REPS2 – RalBP1-associated Eps domain-containing protein 2 in Homo sapiens

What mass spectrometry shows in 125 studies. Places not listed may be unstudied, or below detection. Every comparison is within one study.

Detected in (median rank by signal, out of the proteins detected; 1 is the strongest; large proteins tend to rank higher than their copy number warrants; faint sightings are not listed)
• motor cortex [#820 of 3000 (1 study)]
• prefrontal cortex [#2200 of 8500 (1 study)]
• BT-20 cells [#2300 of 8100 (1 study)]
• prostate tumor orthograft (Homo sapiens with Mus musculus) [#1400 of 2700 (1 study)]
• white matter [#1800 of 4700 (2 studies, 1700 to 2000)]
• neutrophils [#1600 of 3200 (3 studies, 1500 to 3000)]
• sperm [#2400 of 6800 (2 studies, 1900 to 2900)]
• platelets [#1800 of 3500 (4 studies, 1400 to 2300)]
• entorhinal cortex [#2100 of 4800 (1 study)]
• hippocampus [#2000 of 4200 (3 studies, 1700 to 2500)]
• CA1 region of hippocampus [#2300 of 5300 (1 study)]
• premotor cortex [#1900 of 3700 (1 study)]
• pancreas [#2500 of 6200 (1 study)]
• perirhinal cortex [#2300 of 4900 (1 study)]
• MDA-MB-231 cells [#3100 of 9300 (4 studies, 2500 to 4200)]
• cerebral cortex [#2500 of 5600 (3 studies, 2300 to 2600)]
• blood platelets [#2100 of 3700 (2 studies, 1900 to 2400)]
• 2-cell embryo [#2800 of 6100 (1 study)]
• germinal vesicle oocytes [#2800 of 6000 (1 study)]
• blood neutrophils [#2300 of 4000 (5 studies, 1600 to 2600)]
• substantia nigra [#2600 of 5000 (2 studies, 2500 to 2700)]
• tumor [#2900 of 6200 (1 study)]
• VCaP cells [#3100 of 7100 (1 study)]
• colon cancer cells [#3000 of 6100 (1 study)]
• Hs 578T cells [#2900 of 5500 (1 study)]
• RC-K8 cells [#3500 of 7800 (1 study)]
• frontal cortex [#2600 of 4100 (3 studies, 2400 to 2600)]
• temporal cortex [#2800 of 4800 (2 studies, 2200 to 3400)]
• adrenal gland [#3200 of 6300 (3 studies, 2200 to 4000)]
• cerebral organoids [#3300 of 6500 (2 studies, 3200 to 3300)]
• colon mucosa [#2700 of 4200 (1 study)]
• temporal lobe [#2500 of 3800 (1 study)]
• BT-474 cells [#2900 of 4800 (1 study)]
• iPSC-derived macrophages [#4000 of 9100 (1 study)]
• Ishikawa cells [#3500 of 6800 (1 study)]
• parietal cortex [#2600 of 3700 (1 study)]
• hESC-derived organoids [#3600 of 7200 (1 study)]
• pericytes (Homo sapiens with Severe acute respiratory syndrome coronavirus 2) [#3500 of 6500 (1 study)]
• Calu-3 cells (Homo sapiens with Severe acute respiratory syndrome coronavirus 2) [#3800 of 7500 (2 studies)]
• pericytes (Homo sapiens with Human immunodeficiency virus 1 with Severe acute respiratory syndrome coronavirus 2) [#3600 of 6500 (1 study)]
• brain [#3100 of 4700 (3 studies, 2100 to 3300)]
• prostate cancer organoids [#3800 of 7100 (1 study)]
• BT-549 cells [#3200 of 4800 (1 study)]
• mammary xenograft tumor (Homo sapiens with Mus musculus) [#4100 of 8100 (1 study)]
• breast tumor [#3200 of 4900 (3 studies, 2800 to 4100)]
• renal proximal tubular epithelial cells [#4000 of 7500 (1 study)]
• peripheral blood leukemia cells [#3500 of 5600 (1 study)]
• PC-3 cells [#4500 of 9000 (1 study)]
• peripheral blood mononuclear cells [#3900 of 6600 (1 study)]
• pericytes [#3800 of 6500 (1 study)]
• colon organoids [#4200 of 7500 (1 study)]
• renal proximal tubular epithelial cells (Homo sapiens with BK polyomavirus) [#4200 of 7500 (1 study)]
• liver [#4100 of 7000 (3 studies, 3700 to 4500)]
• colon goblet cells [#4000 of 6800 (1 study)]
• transplanted colon organoids [#4000 of 6700 (1 study)]
• exocrine pancreas parenchyma [#3800 of 5900 (1 study)]
• MDA-MB-468 cells [#5200 of 11000 (1 study)]
• colorectal tumor [#5000 of 10000 (1 study)]
• NCI-H660 cells [#4900 of 9500 (1 study)]
• DKFZ-BT66 cells [#3900 of 5700 (1 study)]
• CD34+ hematopoietic stem/progenitor cells [#4300 of 7000 (1 study)]
• kidney tubulointerstitium [#4300 of 6800 (1 study)]
• LNCaP cells [#4700 of 7700 (2 studies, 4500 to 4900)]
• LNCaP AI cells [#4600 of 6700 (1 study)]
• COR-L24 cells [#5200 of 8500 (1 study)]
• OPM-2 cells [#5200 of 8100 (1 study)]
• LS180 cells [#6000 of 11000 (1 study)]
• mobilized peripheral blood CD34+ cells [#5400 of 8300 (1 study)]
• TT cells [#5400 of 8100 (1 study)]
• leukemic stem/progenitor cells [#5300 of 7800 (1 study)]
• A549 cells [#5600 of 8600 (2 studies, 5200 to 5900)]
• ARPE-19 cells [#5500 of 8300 (1 study)]
• D283 Med cells [#5900 of 9600 (1 study)]
• LP-1 cells [#5500 of 8100 (1 study)]
• lung [#6000 of 9800 (2 studies, 5500 to 6500)]
• ovarian tumor [#5800 of 8900 (1 study)]
• Merkel cell carcinoma xenograft tumor (Homo sapiens with Mus musculus) [#6400 of 11000 (1 study)]
• endothelial colony forming cells [#5700 of 8300 (1 study)]
• HCT116 cells [#6600 of 11000 (1 study)]
• 1321N1 cells [#6700 of 11000 (1 study)]
• Huh7 cells [#6700 of 11000 (1 study)]
• HEK293 cells [#6900 of 11000 (1 study)]
• SK-MEL-28 cells [#6900 of 11000 (1 study)]

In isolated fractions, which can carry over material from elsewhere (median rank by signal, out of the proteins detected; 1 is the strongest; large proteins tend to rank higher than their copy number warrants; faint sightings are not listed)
• angular gyrus, sarkosyl-insoluble fraction [#2200 of 7500 (1 study)]

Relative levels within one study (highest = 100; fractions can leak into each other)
• prostate cancer cell lines 100, breast cancer cell lines 72, stomach cancer cell lines 63, large intestine cancer cell lines 59, down to bone cancer cell lines 19
• HCC70 cells 100, HCC1569 cells 98, HCC1954 cells 90, MCF7 cells 79, down to BT-549 cells 28
• HCC1419 cells 100, T47D cells 55, SUM149PT cells 48, BT-20 cells 43, down to CAL-51 cells 20
• MDA-MB-468 cells 100, MDA-MB-231 cells 82, HCC2157 cells 79, HCC1599 cells 71, down to BT-549 cells 38
• SNU-182 cells 100, SNU-387 cells 34, PH5CH hepatocytes 1, HuH-1 cells 1
• SNU-182 cells 100, SNU-387 cells 34, PH5CM-LTb1 cells 1, PH5CH cells 1, down to HuH-1 cells 1

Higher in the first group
• gefitinib (48 h) vs untreated, both with control siRNA [human A431 epidermoid carcinoma cells]: 1.5x (n=3)
• gefitinib (48 h) vs untreated, both with BCL6 siRNA [human A431 epidermoid carcinoma cells]: 1.4x (n=3)
• osteogenic induction for 14 days vs growth medium (day 0), control shRNA cells [human ASC/TERT1 adipose-derived mesenchymal stem cells carrying a control shRNA vector]: 1.6x (n=3)
• Torin vs DMSO [cultured human cells (FamC set)]: 2.1x (n=4)
• Torin vs DMSO [cultured human cells (FamB set)]: 2.2x (n=4)
• ATP5F1B knockout vs wild type [human HEK293 cells]: quantified only in ATP5F1B KO (n=3)
• hypoxia (1% O2, 1 week) vs normoxia (21% O2) [human HEK293 wild-type cells]: 1.6x (n=3)
• chronic heat stress 39 °C for 4 days vs 37 °C, wild type [human HEK293T cells]: 1.8x (n=3)
• 14 days on 3D PDMS scaffolds vs day 0 [CD34-positive hematopoietic stem cells from mobilized peripheral blood of healthy donors, expanded in vitro]: 1.7x (n=4)
• day 11 vs day 7 of culture [human hematopoietic stem cells cultured ex vivo]: quantified only in Day 11 (n=4)
• induced hepatocytes vs iPSCs, both control [induced hepatocytes differentiated from human iPSCs in culture vs human induced pluripotent stem cells]: 2.3x (n=5)
• day 2 vs day 0 of neuronal differentiation [H9 human embryonic stem cells differentiating into induced neurons by NGN2 induction]: 1.5x (n=2)
• day 4 vs day 0 of neuronal differentiation [H9 human embryonic stem cells differentiating into induced neurons by NGN2 induction]: 2.2x (n=2)
• day 6 vs day 0 of neuronal differentiation [H9 human embryonic stem cells differentiating into induced neurons by NGN2 induction]: 2.2x (n=2)
• day 8 vs day 0 of neuronal differentiation [H9 human embryonic stem cells differentiating into induced neurons by NGN2 induction]: 2x (n=2); this study has 2 more such comparisons
• LNCaP prostate cancer cells vs benign RWPE-1 cells, both in MEM [human LNCaP prostate cancer cells vs human RWPE-1 benign prostate epithelial cells]: 2.8x (n=3)
• palbociclib (7 days) vs DMSO, in serum-containing medium [human MDA-MB-231 breast cancer cells]: 1.4x (n=2)
• radioresistant vs parental (radiosensitive) [human MDA-MB-231 triple-negative breast cancer cells]: quantified only in radioresistant (n=3)
• IFN-γ (48 h) vs no IFN-γ, both with PTP4A1 siRNA [human NCI-H1944 lung adenocarcinoma cells]: 1.5x (n=3)
• 5 uM brequinar (7 days) vs DMSO [human PaTu-8902 pancreatic cancer cells]: 1.4x (n=3)
• 10-fold excess cysteine vs complete medium (24 h) [human SKBR3 cells]: 1.6x (n=3)
• hypoxia vs normoxia, both at pH 7.4 [human SW1222 colorectal cancer cells]: 1.9x (n=3)

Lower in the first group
• osteogenic induction for 14 days vs growth medium (day 0), mock control cells [human ASC/TERT1 adipose-derived mesenchymal stem cells carrying an empty vector]: 2.1x (n=3)
• alpha variant SARS-CoV-2 (7 days) vs not infected [human Calu-3 lung adenocarcinoma cells]: 1.4x (n=3)
• inflamed Crohn's disease vs non-IBD control [colon mucosa from surgical resections of humans]: 2x (n=8)
• cerebral amyloid angiopathy vs non-demented controls (Braak 0-3) [frontal cortex tissue homogenates from human donors]: 1.5x (n=5)
• ATG12 knockout vs wild type [day-12 induced neurons derived from human H9 embryonic stem cells]: 1.4x (n=3)
• large cell carcinoma vs adenocarcinoma [early-stage non-small cell lung cancer tumours]: 1.3x (n=22)
• 500 nM decitabine vs untreated [human SKOV3-IP1 ovarian cancer cells]: quantified only in control (n=3)

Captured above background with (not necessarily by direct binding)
• ARNTL pull-down vs IgG, enzalutamide-resistant 42D cells [RIME pull-downs from human 42D enzalutamide-resistant prostate cancer cells]: quantified only in ARNTL 42D (n=4)
• anti-AAK1 IP from wild-type vs AAK1 knockout cells [anti-AAK1 immunoprecipitates from human hTERT RPE1 cells]: quantified only in wild-type IP (n=4)
• ARNTL pull-down vs IgG, cells in FBS [RIME pull-downs from human LNCaP prostate cancer cells]: quantified only in ARNTL FBS (n=4)
• ARNTL pull-down vs IgG, cells treated with enzalutamide for 48 h [RIME pull-downs from human LNCaP prostate cancer cells]: quantified only in ARNTL enzalutamide (n=4)
• 3D spheres enriched for cancer stem cells vs adherent 2D culture [primary high-grade serous ovarian cancer cells derived from patient ascites and cultured ex vivo]: 2.6x (n=10)

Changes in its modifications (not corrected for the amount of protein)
• S187 phosphorylation (Q8NFH8): 10% serum (10 min) vs untreated [human BT-474 cells]: 37x lower (n=4)
• S254 phosphorylation (Q8NFH8): palbociclib-resistant vs palbociclib-sensitive, both LTED in oestrogen-deprived medium [human MCF7 breast cancer cells]: 3x higher (n=3)
• S463 phosphorylation (Q8NFH8): CRP-XL (10 µg/ml, 5 min) vs resting [washed blood platelets from healthy adult volunteers]: 1.4x lower (n=5)
• S489 phosphorylation (Q8NFH8): CT45 siRNA vs control siRNA, untreated [human 59M ovarian cancer cells]: 2.5x lower (n=4)
• S493 phosphorylation (Q8NFH8): MRTX1257 (24 h) vs DMSO [human NCI-H358 lung cancer cells]: 1.4x higher (n=4)
• S493 phosphorylation (Q8NFH8): vvDD-IL2 vaccinia virus infection vs mock [human PANC-1 pancreatic carcinoma cells]: 1.3x lower (n=4)
• S493 phosphorylation (Q8NFH8): DYRK1B-SFB overexpression (doxycycline, 36 h) vs DYRK1B control line [human RPE1 epithelial cells]: 1.3x higher (n=2)
• S544 phosphorylation (Q8NFH8): CRP-XL (10 µg/ml, 5 min) vs resting [washed blood platelets from healthy adult volunteers]: 3.7x higher (n=5)
• S549 phosphorylation (Q8NFH8): 4 days vs 0 min of differentiation [human pluripotent stem cells differentiating into cerebral organoids]: 2.2x lower (n=4)
• S549 phosphorylation (Q8NFH8): 8 days vs 0 min of differentiation [human pluripotent stem cells differentiating into cerebral organoids]: 2.3x lower (n=4)
• S550 phosphorylation (Q8NFH8): MRTX1257 (24 h) vs DMSO [human NCI-H358 lung cancer cells]: 1.5x lower (n=4)
• S550 phosphorylation (Q8NFH8): vvDD-IL2 vaccinia virus infection vs mock [human PANC-1 pancreatic carcinoma cells]: 1.7x lower (n=4)
• S550 phosphorylation (Q8NFH8): 4 days vs 0 min of differentiation [human pluripotent stem cells differentiating into cerebral organoids]: 1.7x lower (n=4)
• S550 phosphorylation (Q8NFH8): 8 days vs 0 min of differentiation [human pluripotent stem cells differentiating into cerebral organoids]: 1.5x lower (n=4)
• S550 phosphorylation (Q8NFH8): LB-100 (4 µM, 12 h) vs untreated [human SW-480 colorectal adenocarcinoma cells]: 1.5x higher (n=4)
• T479 phosphorylation (Q8NFH8): MRTX1257 (72 h) vs DMSO [human NCI-H358 lung cancer cells]: 1.3x higher (n=4)